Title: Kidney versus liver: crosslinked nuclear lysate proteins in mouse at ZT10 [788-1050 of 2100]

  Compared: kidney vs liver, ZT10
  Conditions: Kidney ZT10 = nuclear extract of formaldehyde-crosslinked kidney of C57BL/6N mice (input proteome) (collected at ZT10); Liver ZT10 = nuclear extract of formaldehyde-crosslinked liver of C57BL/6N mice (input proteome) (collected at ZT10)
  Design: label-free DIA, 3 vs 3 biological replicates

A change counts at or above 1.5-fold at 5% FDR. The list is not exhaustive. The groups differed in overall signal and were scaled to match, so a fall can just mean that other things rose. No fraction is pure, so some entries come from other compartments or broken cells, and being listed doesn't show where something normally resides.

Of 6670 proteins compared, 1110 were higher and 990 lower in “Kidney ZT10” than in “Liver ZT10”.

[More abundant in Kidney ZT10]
symbol	description	factor
Mtco1	Cytochrome c oxidase subunit 1	4.3-fold
Lrba	Lipopolysaccharide-responsive and beige-like anchor protein	4.3-fold
Add1	Alpha-adducin	4.3-fold
Syne2	Nesprin-2	4.2-fold
Fam20b	Glycosaminoglycan xylosylkinase	4.2-fold
Anks4b	Ankyrin repeat and SAM domain-containing protein 4B	4.2-fold
Lama5	Laminin subunit alpha-5	4.2-fold
Yeats2	YEATS domain-containing protein 2	4.2-fold
Tbc1d13	TBC1 domain family member 13	4.2-fold
Dynlt1	Dynein light chain Tctex-type 1	4.2-fold
Arhgap1	Rho GTPase-activating protein 1	4.2-fold
Idh3g	Isocitrate dehydrogenase [NAD] subunit gamma 1, mitochondrial	4.2-fold
Niban2	Protein Niban 2	4.1-fold
S100a6	Protein S100-A6	4.1-fold
Idh3b	Isocitrate dehydrogenase	4.1-fold
Blnk	B-cell linker protein	4.1-fold
Mcpt4	Mast cell protease 4	4.1-fold
Mmrn2	Multimerin-2	4.1-fold
Slc22a2	Solute carrier family 22 member 2	4.1-fold
Gas2	Growth arrest-specific protein 2	4.1-fold
Plvap	Plasmalemma vesicle-associated protein	4-fold
Sms	Spermine synthase	4-fold
Cyb5r1	NADH-cytochrome b5 reductase 1	4-fold
Lrpap1	Alpha-2-macroglobulin receptor-associated protein	4-fold
Plekhg3	Pleckstrin homology domain-containing family G member 3	4-fold
Pdxk	Pyridoxal kinase	4-fold
Rps6ka3	Ribosomal protein S6 kinase alpha-3	3.9-fold
Rab1a	Ras-related protein Rab-1A	3.9-fold
Tcp11l1	T-complex protein 11-like protein 1	3.9-fold
H2bc12	Histone H2B type 1-K	3.9-fold
Ctbp2	C-terminal-binding protein 2	3.9-fold
Fv4	Retrovirus-related Env polyprotein from Fv-4 locus	3.9-fold
Erlin1	Erlin-1	3.9-fold
Auh	Methylglutaconyl-CoA hydratase, mitochondrial	3.8-fold
Ugt3a1	UDP-glucuronosyltransferase 3A1	3.8-fold
Fkbp9	Peptidyl-prolyl cis-trans isomerase FKBP9	3.8-fold
H4c1	Histone H4	3.8-fold
Pde4c	3',5'-cyclic-AMP phosphodiesterase 4C	3.8-fold
Arl2	ADP-ribosylation factor-like protein 2	3.8-fold
Tmppe	Transmembrane protein with metallophosphoesterase domain	3.8-fold
Cmip	C-Maf-inducing protein	3.7-fold
Slc4a2	Anion exchange protein 2	3.7-fold
Acnat1	Acyl-coenzyme A amino acid N-acyltransferase 1	3.7-fold
Gk	Glycerol kinase	3.7-fold
Dock1	Dedicator of cytokinesis protein 1	3.7-fold
Synpo	Synaptopodin	3.7-fold
Ehd2	EH domain-containing protein 2	3.7-fold
Snx17	Sorting nexin-17	3.7-fold
Trip6	Thyroid receptor-interacting protein 6	3.7-fold
Dnajc13	Isoform of D4AFX7, DnaJ heat shock protein family (Hsp40) member C13	3.7-fold
Mgst3	Glutathione S-transferase 3, mitochondrial	3.7-fold
Ptgis	Prostacyclin synthase	3.6-fold
Exoc3l2	Exocyst complex component 3-like 2	3.6-fold
Phgdh	D-3-phosphoglycerate dehydrogenase	3.6-fold
Gramd4	GRAM domain-containing protein 4	3.6-fold
Acad12	Acyl-Coenzyme A dehydrogenase family, member 12	3.6-fold
Pkp4	Plakophilin-4	3.6-fold
RtcA	RNA 3'-terminal phosphate cyclase	3.6-fold
Afg1l	AFG1-like ATPase	3.6-fold
Polr3e	DNA-directed RNA polymerase III subunit RPC5	3.6-fold
Pyroxd2	Pyridine nucleotide-disulfide oxidoreductase domain-containing protein 2	3.6-fold
Thnsl2	Threonine synthase-like 2	3.6-fold
Map2	Microtubule-associated protein 2	3.6-fold
Psph	Phosphoserine phosphatase	3.6-fold
Gss	Glutathione synthetase	3.6-fold
Myo1d	Unconventional myosin-Id	3.6-fold
Sntb2	Beta-2-syntrophin	3.5-fold
Osbpl3	Oxysterol-binding protein-related protein 3	3.5-fold
Znf740	Zinc finger protein 740	3.5-fold
Snx6	Sorting nexin-6	3.5-fold
Ddo	D-aspartate oxidase	3.5-fold
Iqgap1	Ras GTPase-activating-like protein IQGAP1	3.5-fold
Tmem259	Membralin	3.5-fold
Serinc3	Serine incorporator 3	3.5-fold
Aak1	AP2-associated protein kinase 1	3.5-fold
Dennd3	DENN domain-containing protein 3	3.5-fold
Igfbp7	Insulin-like growth factor-binding protein 7	3.5-fold
Pafah1b3	Platelet-activating factor acetylhydrolase IB subunit alpha1	3.5-fold
Myh10	Myosin-10	3.4-fold
Sipa1l3	Signal-induced proliferation-associated 1-like protein 3	3.4-fold
Ralb	Ras-related protein Ral-B	3.4-fold
Hspa1b	Heat shock 70 kDa protein 1B	3.4-fold
Col2a1	Collagen alpha-1(II) chain	3.4-fold
Specc1	Cytospin-B	3.4-fold
Gga2	ADP-ribosylation factor-binding protein GGA2	3.4-fold
Tom1l2	TOM1-like protein 2	3.4-fold
Fhit	Bis(5'-adenosyl)-triphosphatase	3.4-fold
Rpgr	X-linked retinitis pigmentosa GTPase regulator	3.4-fold
Itpr1	Inositol 1,4,5-trisphosphate-gated calcium channel ITPR1	3.4-fold
Amdhd2	N-acetylglucosamine-6-phosphate deacetylase	3.4-fold
Llgl2	LLGL scribble cell polarity complex component 2	3.4-fold
Smarcd1	SWI/SNF-related matrix-associated actin-dependent regulator of chromatin subfamily D member 1	3.4-fold
Pde8a	High affinity cAMP-specific and IBMX-insensitive 3',5'-cyclic phosphodiesterase 8A	3.3-fold
Cst3	Cystatin-C	3.3-fold
Mettl15	12S rRNA N(4)-cytidine methyltransferase METTL15	3.3-fold
Prkcd	Protein kinase C delta type	3.3-fold
Abcc4	ATP-binding cassette sub-family C member 4	3.3-fold
Crat	Carnitine O-acetyltransferase	3.3-fold
Rtkn	Rhotekin	3.3-fold
Impa1	Inositol monophosphatase 1	3.3-fold
Dbn1	Drebrin	3.3-fold
Unc119b	Protein unc-119 homolog B	3.3-fold
Glb1	Beta-galactosidase	3.3-fold
Tnik	Traf2 and NCK-interacting protein kinase	3.3-fold
Shkbp1	SH3KBP1-binding protein 1	3.3-fold
Rraga	Ras-related GTP-binding protein A	3.3-fold
Pgam1	Phosphoglycerate mutase 1	3.3-fold
Coq10b	Coenzyme Q-binding protein COQ10 homolog B, mitochondrial	3.3-fold
Vdac2	Non-selective voltage-gated ion channel VDAC2	3.3-fold
Ivns1abp	Influenza virus NS1A-binding protein homolog	3.3-fold
Nt5c2	Cytosolic purine 5'-nucleotidase	3.2-fold
Cnksr3	Connector enhancer of kinase suppressor of ras 3	3.2-fold

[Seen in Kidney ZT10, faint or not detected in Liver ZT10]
gene	name	replicates_detected
Abca13	ATP-binding cassette sub-family A member 13	3/3
Limch1	LIM and calponin homology domains-containing protein 1	3/3
Mfsd4b5	Major facilitator superfamily domain containing 4B5	3/3
Scrn1	Secernin-1	3/3
Fmn1	Formin-1	3/3
Kirrel1	Kin of IRRE-like protein 1	3/3
Aldh1a3	Retinaldehyde dehydrogenase 3	3/3
Treh	Trehalase	3/3
BC034090	cDNA sequence BC034090	3/3
Galnt7	N-acetylgalactosaminyltransferase 7	3/3
Upk3b	Uroplakin-3b	3/3
Guca2b	Guanylate cyclase activator 2B	3/3
Fam107a	Actin-associated protein FAM107A	3/3
Rgl1	Ral guanine nucleotide dissociation stimulator-like 1	3/3
Psat1	Phosphoserine aminotransferase	3/3
Mras	Ras-related protein M-Ras	3/3
Kank4	KN motif and ankyrin repeat domain-containing protein 4	3/3
Gmds	GDP-mannose 4,6 dehydratase	3/3
Rnase6	Ribonuclease K6	3/3
Tfcp2l1	Transcription factor CP2-like protein 1	3/3
Cyp24a1	1,25-dihydroxyvitamin D(3) 24-hydroxylase, mitochondrial	3/3
Phactr1	Phosphatase and actin regulator 1	3/3
Tmem161b	Transmembrane protein 161B	3/3
Steap2	Metalloreductase STEAP2	3/3
Ccdc160	Coiled-coil domain-containing protein 160	3/3
Smarcd3	SWI/SNF-related matrix-associated actin-dependent regulator of chromatin subfamily D member 3	3/3
Tspo	Translocator protein	3/3
Ikbip	Inhibitor of nuclear factor kappa-B kinase-interacting protein	3/3
Tanc2	Protein TANC2	3/3
Upk2	Uroplakin-2	3/3
Cox15	Heme A synthase COX15	3/3
Kcnq1	Potassium voltage-gated channel subfamily KQT member 1	3/3
Trim16	Tripartite motif-containing protein 16	3/3
B9d1	B9 domain-containing protein 1	3/3
Sbspon	Somatomedin-B and thrombospondin type-1 domain-containing protein	3/3
Thap4	Peroxynitrite isomerase THAP4	3/3
Afap1	Actin filament-associated protein 1	3/3
Rab25	Ras-related protein Rab-25	3/3
Esrrg	Estrogen-related receptor gamma	3/3
Xpr1	Solute carrier family 53 member 1	3/3

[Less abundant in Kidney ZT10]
gene_name	protein	factor
Pja1	E3 ubiquitin-protein ligase Praja-1	4.5-fold
Hsd17b7	3-keto-steroid reductase/17-beta-hydroxysteroid dehydrogenase 7	4.5-fold
Sec61b	Protein transport protein Sec61 subunit beta	4.5-fold
Rdh11	Retinol dehydrogenase 11	4.5-fold
Cdv3	Protein CDV3	4.5-fold
Alcam	CD166 antigen	4.5-fold
Eno3	Beta-enolase	4.5-fold
Sts	Steryl-sulfatase	4.5-fold
Errfi1	ERBB receptor feedback inhibitor 1	4.4-fold
Glo1	Lactoylglutathione lyase	4.4-fold
Ephx2	Bifunctional epoxide hydrolase 2	4.4-fold
Carhsp1	Calcium-regulated heat stable protein 1	4.4-fold
Ube2l6	Ubiquitin/ISG15-conjugating enzyme E2 L6	4.4-fold
Mtss1	Protein MTSS 1	4.4-fold
Mocs1	Molybdenum cofactor biosynthesis protein 1	4.4-fold
Nqo2	Ribosyldihydronicotinamide dehydrogenase [quinone]	4.4-fold
Mup2	Major urinary protein 2	4.3-fold
Tmem97	Sigma intracellular receptor 2	4.3-fold
Pkp2	Plakophilin-2	4.3-fold
Fmod	Fibromodulin	4.3-fold
Adar	Double-stranded RNA-specific adenosine deaminase	4.3-fold
Ssr4	Translocon-associated protein subunit delta	4.3-fold
Nolc1	Nucleolar and coiled-body phosphoprotein 1	4.3-fold
Psmb8	Proteasome subunit beta type-8	4.2-fold
Sec24a	Protein transport protein Sec24A	4.2-fold
Slc25a22	Mitochondrial glutamate carrier 1	4.2-fold
Rps28	Small ribosomal subunit protein eS28	4.2-fold
Stab1	Stabilin-1	4.1-fold
Raph1	Ras association (RalGDS/AF-6) and pleckstrin homology domains 1	4.1-fold
Acp5	Tartrate-resistant acid phosphatase type 5	4.1-fold
Casp7	Caspase-7	4.1-fold
Ncoa4	Nuclear receptor coactivator 4	4.1-fold
Cntrl	Centriolin	4.1-fold
Trps1	Zinc finger transcription factor Trps1	4.1-fold
Zc3hav1	Zinc finger CCCH-type antiviral protein 1	4.1-fold
Mlxipl	Carbohydrate-responsive element-binding protein	4-fold
Gm12250	Interferon-gamma-inducible GTPase 10	4-fold
Hexim2	Protein HEXIM2	4-fold
Acaa1a	3-ketoacyl-CoA thiolase A, peroxisomal	4-fold
Pnpo	Pyridoxine-5'-phosphate oxidase	4-fold
Nfix	Nuclear factor 1 X-type	4-fold
Pex5	Peroxisomal targeting signal 1 receptor	4-fold
Gstt1	Glutathione S-transferase theta-1	4-fold
Mif4gd	MIF4G domain-containing protein	3.9-fold
Fdx1	Adrenodoxin, mitochondrial	3.9-fold
Ss18	Protein SSXT	3.9-fold
Msrb1	Methionine-R-sulfoxide reductase B1	3.9-fold
Rilp	Rab-interacting lysosomal protein	3.9-fold
Prmt7	Protein arginine N-methyltransferase 7	3.9-fold
Rrp12	RRP12-like protein	3.9-fold
Inhca	Inhibitor of carbonic anhydrase	3.8-fold
Isg15	Ubiquitin-like protein ISG15	3.8-fold
Eif1a	Eukaryotic translation initiation factor 1A	3.8-fold
Rpl7l1	Large ribosomal subunit protein uL30-like 1	3.8-fold
Hacl1	2-hydroxyacyl-CoA lyase 1	3.8-fold
Apoe	Apolipoprotein E	3.8-fold
Slc6a13	Sodium- and chloride-dependent GABA transporter 2	3.8-fold
Fah	Fumarylacetoacetase	3.8-fold
A1cf	APOBEC1 complementation factor	3.8-fold
Phyh	Phytanoyl-CoA dioxygenase, peroxisomal	3.8-fold
Slc2a9	Solute carrier family 2, facilitated glucose transporter member 9	3.7-fold
Scp2	Sterol carrier protein 2	3.7-fold
Aspdh	Aspartate dehydrogenase domain-containing protein	3.7-fold
Aldh3a2	Aldehyde dehydrogenase family 3 member A2	3.7-fold
Hdlbp	Vigilin	3.7-fold
Ddrgk1	DDRGK domain-containing protein 1	3.7-fold
Sar1b	Small COPII coat GTPase SAR1B	3.6-fold
Got1	Aspartate aminotransferase, cytoplasmic	3.6-fold
Rpl29	Large ribosomal subunit protein eL29	3.6-fold
Asb6	Ankyrin repeat and SOCS box protein 6	3.6-fold
Fau	Ubiquitin-like FUBI-ribosomal protein eS30 fusion protein	3.6-fold
H2-T23	H-2 class I histocompatibility antigen, D-37 alpha chain	3.6-fold
Akr1c14	3-alpha-hydroxysteroid dehydrogenase type 1	3.6-fold
Snca	Alpha-synuclein	3.6-fold
Ngdn	Neuroguidin	3.6-fold
Ebp	3-beta-hydroxysteroid-Delta(8),Delta(7)-isomerase	3.6-fold
Erbb3	Receptor tyrosine-protein kinase erbB-3	3.6-fold
Arfgap2	ADP-ribosylation factor GTPase-activating protein 2	3.6-fold
Trpc4	Short transient receptor potential channel 4	3.6-fold
F7	Coagulation factor VII	3.6-fold
Itga5	Integrin alpha-5	3.5-fold
Itgb3	Integrin beta-3	3.5-fold
Ces1f	Carboxylesterase 1F	3.5-fold
Stat2	Signal transducer and activator of transcription 2	3.5-fold
Mtus1	Microtubule-associated tumor suppressor 1 homolog	3.5-fold
Nr1h4	Bile acid receptor	3.5-fold
Cdc42ep4	Cdc42 effector protein 4	3.5-fold
Bms1	BMS1 homolog, ribosome assembly protein (Yeast)	3.5-fold
Pgghg	Protein-glucosylgalactosylhydroxylysine glucosidase	3.4-fold
Pgm1	Phosphoglucomutase-1	3.4-fold
Sde2	Splicing regulator SDE2	3.4-fold
Shpk	Sedoheptulokinase	3.4-fold
Trim21	E3 ubiquitin-protein ligase TRIM21	3.4-fold
Gstm1	Glutathione S-transferase Mu 1	3.4-fold
Cdc34	Ubiquitin-conjugating enzyme E2 R1	3.4-fold
Nat2	Arylamine N-acetyltransferase 2	3.4-fold
Crybg1	Crystallin beta-gamma domain containing 1	3.4-fold
Echdc3	Enoyl-CoA hydratase domain-containing protein 3, mitochondrial	3.4-fold
Adi1	Acireductone dioxygenase	3.4-fold
Prdx1	Peroxiredoxin-1	3.4-fold
Gstk1	Glutathione S-transferase kappa 1	3.4-fold
Zbtb7b	Zinc finger and BTB domain-containing protein 7B	3.4-fold
Gale	UDP-glucose 4-epimerase	3.4-fold
Mug1	Murinoglobulin-1	3.4-fold
Septin10	Septin-10	3.3-fold
Aadac	Arylacetamide deacetylase	3.3-fold
Gstz1	Maleylacetoacetate isomerase	3.3-fold
Psme1	Proteasome activator complex subunit 1	3.3-fold
Mlx	Max-like protein X	3.3-fold
Ddi2	Protein DDI1 homolog 2	3.3-fold
Tstd3	Thiosulfate sulfurtransferase/rhodanese-like domain-containing protein 3	3.3-fold